## RpL26 (GEO07453p1) in Drosophila melanogaster [Q9VVU2]

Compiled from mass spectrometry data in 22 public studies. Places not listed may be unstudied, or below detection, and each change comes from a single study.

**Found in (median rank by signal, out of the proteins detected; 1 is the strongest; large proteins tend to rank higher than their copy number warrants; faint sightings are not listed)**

testis — #120 of 5700 (1 study)
prepupa — #180 of 6900 (1 study)
male accessory gland — #95 of 1500 (1 study)
S2 cells — #120 of 1400 (1 study)
S2 cells (Drosophila melanogaster with Cricket paralysis virus) — #130 of 1400 (1 study)
larva — #270 of 5100 (2 studies, 260 to 280)
head — #340 of 5300 (3 studies, 150 to 1200)
midgut — #270 of 1900 (2 studies, 230 to 310)
whole body — #410 of 3100 (3 studies, 360 to 680)
flight muscle — #360 of 2200 (1 study)
trachea — #210 of 700 (1 study)
female reproductive tract — #450 of 1700 (1 study)
embryo — #570 of 1600 (1 study)
S2R+ cells — #940 of 4200 (1 study)

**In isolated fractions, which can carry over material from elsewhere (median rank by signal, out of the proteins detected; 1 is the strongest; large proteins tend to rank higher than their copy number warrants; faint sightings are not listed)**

Kc167 cells, nucleus — #7 of 3600 (1 study)
L2-4 cells, membranes — #50 of 3900 (1 study)
L2-4 cells, cytoplasm — #47 of 3300 (1 study)
L2-4 cells, soluble nuclear extract — #58 of 3800 (1 study)
L2-4 cells, final pellet — #57 of 3300 (1 study)
embryo, nucleus — #68 of 3600 (1 study)
S2 cells, lipid droplets — #120 of 4100 (1 study)
L2-4 cells, chromatin — #120 of 3400 (1 study)
embryo, nuclear matrix — #200 of 1300 (1 study)
brain, mitochondria — #330 of 2000 (1 study)

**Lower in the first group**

P. entomophila infection (16 h) vs uninfected — dissected guts of adult male Drosophila melanogaster — 1.7x (n=5)
P. entomophila infection (16 h) vs uninfected — dissected guts of adult female Drosophila melanogaster — 2x (n=5)